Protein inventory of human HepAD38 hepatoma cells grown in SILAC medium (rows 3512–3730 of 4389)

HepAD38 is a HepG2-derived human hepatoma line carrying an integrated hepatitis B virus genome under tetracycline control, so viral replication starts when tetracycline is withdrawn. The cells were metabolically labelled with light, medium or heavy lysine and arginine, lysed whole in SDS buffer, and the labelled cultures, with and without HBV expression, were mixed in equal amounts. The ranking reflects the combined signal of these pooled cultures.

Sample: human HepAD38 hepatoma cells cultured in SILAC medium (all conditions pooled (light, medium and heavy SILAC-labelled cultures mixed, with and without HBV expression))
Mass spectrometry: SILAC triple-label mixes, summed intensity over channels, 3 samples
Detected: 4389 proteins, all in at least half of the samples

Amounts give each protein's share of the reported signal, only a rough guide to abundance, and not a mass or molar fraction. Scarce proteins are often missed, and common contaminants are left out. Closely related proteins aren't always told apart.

PHIP (PH-interacting protein) [Q8WWQ0]: 6.6 ppm; OBSL1 (Obscurin-like protein 1) [O75147]: 6.6 ppm; TBK1 (Serine/threonine-protein kinase TBK1) [Q9UHD2]: 6.5 ppm; EDC3 (Enhancer of mRNA-decapping protein 3) [Q96F86]: 6.5 ppm; MED17 (Mediator of RNA polymerase II transcription subunit 17) [Q9NVC6]: 6.5 ppm; CHAF1B (Chromatin assembly factor 1 subunit B) [Q13112]: 6.5 ppm; GLE1 (mRNA export factor GLE1) [Q53GS7]: 6.5 ppm; MPG (DNA-3-methyladenine glycosylase) [P29372]: 6.5 ppm; HEATR5B (HEAT repeat-containing protein 5B) [Q9P2D3]: 6.5 ppm; POLR3C (DNA-directed RNA polymerase III subunit RPC3) [Q9BUI4]: 6.5 ppm; DHRS11 (Dehydrogenase/reductase SDR family member 11) [Q6UWP2]: 6.5 ppm, found in 2 of 3; LSM14A (Protein LSM14 homolog A) [Q8ND56]: 6.5 ppm; TTC9C (Tetratricopeptide repeat protein 9C) [Q8N5M4]: 6.5 ppm, found in 2 of 3; USP17L24/USP17L20/USP17L19/… (Ubiquitin carboxyl-terminal hydrolase 17-like protein 24) [Q0WX57]: 6.5 ppm, found in 2 of 3; DCUN1D5 (DCN1-like protein 5) [Q9BTE7]: 6.5 ppm; NUDCD3 (NudC domain-containing protein 3) [Q8IVD9]: 6.4 ppm, found in 2 of 3; PI4K2A (Phosphatidylinositol 4-kinase type 2-alpha) [Q9BTU6]: 6.4 ppm.
FAM210A (Protein FAM210A) [Q96ND0]: 6.4 ppm; UBE2V2 (Ubiquitin-conjugating enzyme E2 variant 2) [Q15819]: 6.4 ppm; RNASEH2B (Ribonuclease H2 subunit B) [Q5TBB1]: 6.4 ppm, found in 2 of 3; RPL26L1 (Ribosomal protein uL24-like) [Q9UNX3]: 6.4 ppm; CNOT11 (CCR4-NOT transcription complex subunit 11) [Q9UKZ1]: 6.4 ppm; MRPL30 (Large ribosomal subunit protein uL30m) [Q8TCC3]: 6.4 ppm; LLGL2 (LLGL scribble cell polarity complex component 2) [Q6P1M3]: 6.4 ppm, found in 2 of 3; GLA (Alpha-galactosidase A) [P06280]: 6.3 ppm; TOE1 (Target of EGR1 protein 1) [Q96GM8]: 6.3 ppm; STRIP1 (Striatin-interacting protein 1) [Q5VSL9]: 6.3 ppm; CDC16 (Cell division cycle protein 16 homolog) [Q13042]: 6.3 ppm; B4GAT1 (Beta-1,4-glucuronyltransferase 1) [O43505]: 6.3 ppm, found in 2 of 3; RTN4IP1 (NAD(P)H oxidoreductase RTN4IP1, mitochondrial) [Q8WWV3]: 6.3 ppm; ANKRD17 (Ankyrin repeat domain-containing protein 17) [O75179]: 6.3 ppm; PLSCR1 (Phospholipid scramblase 1) [O15162]: 6.3 ppm, found in 2 of 3; SRBD1 (S1 RNA-binding domain-containing protein 1) [Q8N5C6]: 6.2 ppm; GTPBP10 (GTP-binding protein 10) [A4D1E9]: 6.2 ppm.
MFAP1 (Microfibrillar-associated protein 1) [P55081]: 6.2 ppm; CFAP298 (Cilia- and flagella-associated protein 298) [P57076]: 6.2 ppm; DDX31 (ATP-dependent DNA helicase DDX31) [Q9H8H2]: 6.2 ppm; CRYZL1 (Quinone oxidoreductase-like protein 1) [O95825]: 6.2 ppm; CSNK1G3/CSNK1G2 (Casein kinase I isoform gamma-3) [Q9Y6M4]: 6.2 ppm; ARID1B (AT-rich interactive domain-containing protein 1B) [Q8NFD5]: 6.2 ppm; NME3 (Nucleoside diphosphate kinase 3) [Q13232]: 6.2 ppm; LENG8 (Leukocyte receptor cluster member 8) [Q96PV6]: 6.2 ppm; GSK3A (Glycogen synthase kinase-3 alpha) [P49840]: 6.1 ppm; AAK1 (AP2-associated protein kinase 1) [Q2M2I8]: 6.1 ppm; DIDO1 (Death-inducer obliterator 1) [Q9BTC0]: 6.1 ppm; UBAP2L (Ubiquitin-associated protein 2-like) [Q14157]: 6.1 ppm; GXYLT1 (Glucoside xylosyltransferase 1) [Q4G148]: 6.1 ppm; TIMM21 (Mitochondrial import inner membrane translocase subunit Tim21) [Q9BVV7]: 6.1 ppm, found in 2 of 3; PSME3IP1 (PSME3-interacting protein) [Q9GZU8]: 6.1 ppm; MAD2L1 (Mitotic spindle assembly checkpoint protein MAD2A) [Q13257]: 6.1 ppm; MON2 (Protein MON2 homolog) [Q7Z3U7]: 6.1 ppm.
ARMC10 (Armadillo repeat-containing protein 10) [Q8N2F6]: 6.1 ppm; SPC24 (Kinetochore protein Spc24) [Q8NBT2]: 6.1 ppm; AFMID (Kynurenine formamidase) [Q63HM1]: 6 ppm, found in 2 of 3; CDC40 (Pre-mRNA-processing factor 17) [O60508]: 6 ppm; CCNB1 (G2/mitotic-specific cyclin-B1) [P14635]: 6 ppm, found in 2 of 3; C5orf22 (UPF0489 protein C5orf22) [Q49AR2]: 6 ppm; PROS1 (Vitamin K-dependent protein S) [P07225]: 6 ppm; L2HGDH (L-2-hydroxyglutarate dehydrogenase, mitochondrial) [Q9H9P8]: 6 ppm; EXOC3 (Exocyst complex component 3) [O60645]: 6 ppm; NOP53 (Ribosome biogenesis protein NOP53) [Q9NZM5]: 6 ppm; SLU7 (Pre-mRNA-splicing factor SLU7) [O95391]: 6 ppm; TAGLN (Transgelin) [Q01995]: 6 ppm; CLNS1A (Methylosome subunit pICln) [P54105]: 5.9 ppm, found in 2 of 3; OTUD6B (Deubiquitinase OTUD6B) [Q8N6M0]: 5.9 ppm; CCDC39 (Coiled-coil domain-containing protein 39) [Q9UFE4]: 5.9 ppm, found in 2 of 3; PTPN6 (Tyrosine-protein phosphatase non-receptor type 6) [P29350]: 5.9 ppm; RHBDD2 (Rhomboid domain-containing protein 2) [Q6NTF9]: 5.9 ppm, found in 2 of 3.
PRIM2 (DNA primase large subunit) [P49643]: 5.9 ppm; DNAH8 (Dynein axonemal heavy chain 8) [Q96JB1]: 5.9 ppm, found in 2 of 3; WDR81 (WD repeat-containing protein 81) [Q562E7]: 5.9 ppm; MPP7 (MAGUK p55 subfamily member 7) [Q5T2T1]: 5.9 ppm; AASS (Alpha-aminoadipic semialdehyde synthase, mitochondrial) [Q9UDR5]: 5.9 ppm, found in 2 of 3; PTP4A1 (Protein tyrosine phosphatase type IVA 1) [Q93096]: 5.9 ppm; NUP153 (Nuclear pore complex protein Nup153) [P49790]: 5.9 ppm; FGL1 (Fibrinogen-like protein 1) [Q08830]: 5.9 ppm; PCBD2 (Pterin-4-alpha-carbinolamine dehydratase 2) [Q9H0N5]: 5.9 ppm; MMAA (Methylmalonic aciduria type A protein, mitochondrial) [Q8IVH4]: 5.9 ppm, found in 2 of 3; CDKAL1 (Threonylcarbamoyladenosine tRNA methylthiotransferase) [Q5VV42]: 5.9 ppm; MPZL2 (Myelin protein zero-like protein 2) [O60487]: 5.9 ppm, found in 2 of 3; MRRF (Ribosome-recycling factor, mitochondrial) [Q96E11]: 5.8 ppm; GLYCTK (Glycerate kinase) [Q8IVS8]: 5.8 ppm; WDR55 (WD repeat-containing protein 55) [Q9H6Y2]: 5.8 ppm; ITGA1 (Integrin alpha-1) [P56199]: 5.8 ppm, found in 2 of 3; SBF1 (Myotubularin-related protein 5) [O95248]: 5.8 ppm.
STX18 (Syntaxin-18) [Q9P2W9]: 5.8 ppm; MCM3AP (Germinal-center associated nuclear protein) [O60318]: 5.8 ppm; ARMH3 (Armadillo-like helical domain-containing protein 3) [Q5T2E6]: 5.8 ppm; NOL7 (U3 small nucleolar RNA-associated protein NOL7) [Q9UMY1]: 5.8 ppm; RBM27 (RNA-binding protein 27) [Q9P2N5]: 5.8 ppm; GTF2H1 (General transcription factor IIH subunit 1) [P32780]: 5.8 ppm; IMPA2 (Inositol monophosphatase 2) [O14732]: 5.8 ppm, found in 2 of 3; ERBB2 (Receptor tyrosine-protein kinase erbB-2) [P04626]: 5.8 ppm; RAB2B (Ras-related protein Rab-2B) [Q8WUD1]: 5.8 ppm; OSBPL3 (Oxysterol-binding protein-related protein 3) [Q9H4L5]: 5.8 ppm; SETD3 (Actin-histidine N-methyltransferase) [Q86TU7]: 5.8 ppm; HPF1 (Histone PARylation factor 1) [Q9NWY4]: 5.8 ppm; EPN1 (Epsin-1) [Q9Y6I3]: 5.8 ppm; SPAG7 (Sperm-associated antigen 7) [O75391]: 5.7 ppm; MRPS6 (Small ribosomal subunit protein bS6m) [P82932]: 5.7 ppm; HARS2 (Histidine--tRNA ligase, mitochondrial) [P49590]: 5.7 ppm; TAB1 (TGF-beta-activated kinase 1 and MAP3K7-binding protein 1) [Q15750]: 5.7 ppm.
IFITM3/IFITM1/IFITM2 (Interferon-induced transmembrane protein 3) [Q01628]: 5.7 ppm; UBE2C (Ubiquitin-conjugating enzyme E2 C) [O00762]: 5.7 ppm; PEA15 (Astrocytic phosphoprotein PEA-15) [Q15121]: 5.7 ppm; USP15 (Ubiquitin carboxyl-terminal hydrolase 15) [Q9Y4E8]: 5.7 ppm, found in 2 of 3; ARHGEF7 (Rho guanine nucleotide exchange factor 7) [Q14155]: 5.7 ppm; GGT7 (Glutathione hydrolase 7) [Q9UJ14]: 5.7 ppm; CAMK1 (Calcium/calmodulin-dependent protein kinase type 1) [Q14012]: 5.7 ppm; MGRN1 (E3 ubiquitin-protein ligase MGRN1) [O60291]: 5.7 ppm; PFDN6 (Prefoldin subunit 6) [O15212]: 5.6 ppm; STAM2 (Signal transducing adapter molecule 2) [O75886]: 5.6 ppm; MRFAP1 (MORF4 family-associated protein 1) [Q9Y605]: 5.6 ppm, found in 2 of 3; MSH3 (DNA mismatch repair protein Msh3) [P20585]: 5.6 ppm, found in 2 of 3; DAB2IP (Disabled homolog 2-interacting protein) [Q5VWQ8]: 5.6 ppm; NRAS (GTPase NRas) [P01111]: 5.6 ppm, found in 2 of 3; GPKOW (G-patch domain and KOW motifs-containing protein) [Q92917]: 5.6 ppm; TPRKB (EKC/KEOPS complex subunit TPRKB) [Q9Y3C4]: 5.6 ppm; RAB13 (Ras-related protein Rab-13) [P51153]: 5.6 ppm.
CHMP1B (Charged multivesicular body protein 1b) [Q7LBR1]: 5.6 ppm, found in 2 of 3; STAT6 (Signal transducer and activator of transcription 6) [P42226]: 5.6 ppm; PPIL2 (RING-type E3 ubiquitin-protein ligase PPIL2) [Q13356]: 5.6 ppm; FOCAD (Focadhesin) [Q5VW36]: 5.6 ppm; CYP4F2 (Cytochrome P450 4F2) [P78329]: 5.5 ppm; SEC14L2/SEC14L3 (SEC14-like protein 2) [O76054]: 5.5 ppm; RAB22A (Ras-related protein Rab-22A) [Q9UL26]: 5.5 ppm, found in 2 of 3; INTS1 (Integrator complex subunit 1) [Q8N201]: 5.5 ppm; FHIT (Bis(5'-adenosyl)-triphosphatase) [P49789]: 5.5 ppm, found in 2 of 3; RANBP9 (Ran-binding protein 9) [Q96S59]: 5.4 ppm; RCOR1 (REST corepressor 1) [Q9UKL0]: 5.4 ppm; ANKHD1 (Ankyrin repeat and KH domain-containing protein 1) [Q8IWZ3]: 5.4 ppm; LRRFIP2 (Leucine-rich repeat flightless-interacting protein 2) [Q9Y608]: 5.4 ppm, found in 2 of 3; NUDT16L1 (Tudor-interacting repair regulator protein) [Q9BRJ7]: 5.4 ppm; PISD (Phosphatidylserine decarboxylase proenzyme, mitochondrial) [Q9UG56]: 5.4 ppm; TMEM45B (Transmembrane protein 45B) [Q96B21]: 5.4 ppm; CCNY (Cyclin-Y) [Q8ND76]: 5.4 ppm.
EP300 (Histone acetyltransferase p300) [Q09472]: 5.3 ppm, found in 2 of 3; BRD4 (Bromodomain-containing protein 4) [O60885]: 5.3 ppm; ALG13 (UDP-N-acetylglucosamine transferase subunit ALG13) [Q9NP73]: 5.3 ppm; GINS4 (DNA replication complex GINS protein SLD5) [Q9BRT9]: 5.3 ppm, found in 2 of 3; CYFIP2 (Cytoplasmic FMR1-interacting protein 2) [Q96F07]: 5.3 ppm; RAB3D (Ras-related protein Rab-3D) [O95716]: 5.3 ppm; KAT7 (Histone acetyltransferase KAT7) [O95251]: 5.3 ppm; TMEM192 (Transmembrane protein 192) [Q8IY95]: 5.2 ppm; ABCB7 (Iron-sulfur clusters transporter ABCB7, mitochondrial) [O75027]: 5.2 ppm; LRRC57 (Leucine-rich repeat-containing protein 57) [Q8N9N7]: 5.2 ppm; WBP11 (WW domain-binding protein 11) [Q9Y2W2]: 5.2 ppm; SMARCA2 (SWI/SNF-related matrix-associated actin-dependent regulator of chromatin subfamily A member 2) [P51531]: 5.2 ppm, found in 2 of 3; NDUFAF1 (Complex I intermediate-associated protein 30, mitochondrial) [Q9Y375]: 5.2 ppm; CLMN (Calmin) [Q96JQ2]: 5.2 ppm; HAUS8 (HAUS augmin-like complex subunit 8) [Q9BT25]: 5.2 ppm, found in 2 of 3; DCTN3 (Dynactin subunit 3) [O75935]: 5.2 ppm; SYNJ2 (Synaptojanin-2) [O15056]: 5.2 ppm.
LONP2 (Lon protease homolog 2, peroxisomal) [Q86WA8]: 5.2 ppm; CASP10 (Caspase-10) [Q92851]: 5.2 ppm; TASOR (Protein TASOR) [Q9UK61]: 5.2 ppm; SIL1 (Nucleotide exchange factor SIL1) [Q9H173]: 5.2 ppm; PEX3 (Peroxisomal biogenesis factor 3) [P56589]: 5.1 ppm; CD151 (CD151 antigen) [P48509]: 5.1 ppm; TMEM51 (Transmembrane protein 51) [Q9NW97]: 5.1 ppm; DIP2B (Disco-interacting protein 2 homolog B) [Q9P265]: 5.1 ppm; METTL16 (RNA N(6)-adenosine-methyltransferase METTL16) [Q86W50]: 5.1 ppm; SLC44A1 (Choline transporter-like protein 1) [Q8WWI5]: 5.1 ppm; DEGS1 (Sphingolipid delta(4)-desaturase DES1) [O15121]: 5.1 ppm; KLC2 (Kinesin light chain 2) [Q9H0B6]: 5.1 ppm; CDC42BPB (Serine/threonine-protein kinase MRCK beta) [Q9Y5S2]: 5.1 ppm; PDK3 ([Pyruvate dehydrogenase (acetyl-transferring)] kinase isozyme 3, mitochondrial) [Q15120]: 5.1 ppm; WNK1 (Serine/threonine-protein kinase WNK1) [Q9H4A3]: 5.1 ppm; TMEM41A (Transmembrane protein 41A) [Q96HV5]: 5.1 ppm, found in 2 of 3; DHX40 (Probable ATP-dependent RNA helicase DHX40) [Q8IX18]: 5 ppm.
VPS45 (Vacuolar protein sorting-associated protein 45) [Q9NRW7]: 5 ppm; FXR2 (RNA-binding protein FXR2) [P51116]: 5 ppm; PWP1 (Periodic tryptophan protein 1 homolog) [Q13610]: 5 ppm, found in 2 of 3; IGBP1 (Immunoglobulin-binding protein 1) [P78318]: 5 ppm; VAC14 (Protein VAC14 homolog) [Q08AM6]: 5 ppm; TRAPPC8 (Trafficking protein particle complex subunit 8) [Q9Y2L5]: 5 ppm; RALGAPA1 (Ral GTPase-activating protein subunit alpha-1) [Q6GYQ0]: 5 ppm; INTS6 (Integrator complex subunit 6) [Q9UL03]: 5 ppm; COQ7 (NADPH-dependent 3-demethoxyubiquinone 3-hydroxylase, mitochondrial) [Q99807]: 5 ppm; UBQLN2 (Ubiquilin-2) [Q9UHD9]: 5 ppm; OGA (Protein O-GlcNAcase) [O60502]: 5 ppm; SMAD3 (Mothers against decapentaplegic homolog 3) [P84022]: 5 ppm; RBMXL1 (RNA binding motif protein, X-linked-like-1) [Q96E39]: 5 ppm; SCRN2 (Secernin-2) [Q96FV2]: 5 ppm, found in 2 of 3; RIOX1 (Ribosomal oxygenase 1) [Q9H6W3]: 4.9 ppm; VMA22 (Vacuolar ATPase assembly protein VMA22) [Q96NT0]: 4.9 ppm; METTL14 (N(6)-adenosine-methyltransferase non-catalytic subunit METTL14) [Q9HCE5]: 4.9 ppm.
PHF6 (PHD finger protein 6) [Q8IWS0]: 4.9 ppm; FBXL12 (F-box/LRR-repeat protein 12) [Q9NXK8]: 4.9 ppm; PHAX (Phosphorylated adapter RNA export protein) [Q9H814]: 4.9 ppm; THBS1 (Thrombospondin-1) [P07996]: 4.9 ppm; ATPAF1 (ATP synthase mitochondrial F1 complex assembly factor 1) [Q5TC12]: 4.9 ppm; MELTF (Melanotransferrin) [P08582]: 4.9 ppm, found in 2 of 3; TMEM41B (Transmembrane protein 41B) [Q5BJD5]: 4.9 ppm; VPS18 (Vacuolar protein sorting-associated protein 18 homolog) [Q9P253]: 4.9 ppm, found in 2 of 3; CHD2 (Chromodomain-helicase-DNA-binding protein 2) [O14647]: 4.9 ppm; FERMT1 (Fermitin family homolog 1) [Q9BQL6]: 4.9 ppm; ADA (Adenosine deaminase) [P00813]: 4.9 ppm, found in 2 of 3; TNFRSF10B (Tumor necrosis factor receptor superfamily member 10B) [O14763]: 4.9 ppm; PIK3R1 (Phosphatidylinositol 3-kinase regulatory subunit alpha) [P27986]: 4.9 ppm, found in 2 of 3; NSUN4 (5-cytosine rRNA methyltransferase NSUN4) [Q96CB9]: 4.8 ppm; WASH3P/WASH2P/WASHC1/… (Putative WAS protein family homolog 3) [C4AMC7]: 4.8 ppm; HIKESHI (Protein Hikeshi) [Q53FT3]: 4.8 ppm; ATXN2 (Ataxin-2) [Q99700]: 4.8 ppm.
AMDHD2 (N-acetylglucosamine-6-phosphate deacetylase) [Q9Y303]: 4.8 ppm; NCKIPSD (NCK-interacting protein with SH3 domain) [Q9NZQ3]: 4.8 ppm; PLCB1 (1-phosphatidylinositol 4,5-bisphosphate phosphodiesterase beta-1) [Q9NQ66]: 4.8 ppm; VPS33A (Vacuolar protein sorting-associated protein 33A) [Q96AX1]: 4.8 ppm; AP4E1 (AP-4 complex subunit epsilon-1) [Q9UPM8]: 4.8 ppm, found in 2 of 3; LLGL1 (Lethal(2) giant larvae protein homolog 1) [Q15334]: 4.8 ppm; NDUFAF5 (Arginine-hydroxylase NDUFAF5, mitochondrial) [Q5TEU4]: 4.8 ppm, found in 2 of 3; C1GALT1 (Glycoprotein-N-acetylgalactosamine 3-beta-galactosyltransferase 1) [Q9NS00]: 4.8 ppm, found in 2 of 3; TXNDC11 (Thioredoxin domain-containing protein 11) [Q6PKC3]: 4.8 ppm, found in 2 of 3; MLST8 (Target of rapamycin complex subunit LST8) [Q9BVC4]: 4.7 ppm; GPAA1 (GPI-anchor transamidase component GPAA1) [O43292]: 4.7 ppm; ATG5 (Autophagy protein 5) [Q9H1Y0]: 4.7 ppm; CASP6 (Caspase-6) [P55212]: 4.7 ppm; KNOP1 (Lysine-rich nucleolar protein 1) [Q1ED39]: 4.7 ppm, found in 2 of 3; CBS (Cystathionine beta-synthase) [P35520]: 4.7 ppm.